== Complement C3 (C3), Felis catus ==

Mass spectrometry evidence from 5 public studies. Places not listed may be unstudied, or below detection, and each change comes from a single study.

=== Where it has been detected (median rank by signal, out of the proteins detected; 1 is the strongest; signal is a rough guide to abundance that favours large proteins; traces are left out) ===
- blood serum [#6 of 140 (1 study)]
- renal medulla [#25 of 2400 (1 study)]
- renal cortex [#38 of 2600 (1 study)]
- blood [#16 of 55 (1 study)]
- brain [#610 of 1300 (1 study)]

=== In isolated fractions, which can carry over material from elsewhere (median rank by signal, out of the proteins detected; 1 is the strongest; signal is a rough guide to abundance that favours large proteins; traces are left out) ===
- kidney, amyloid fibril extract [#28 of 390 (1 study)]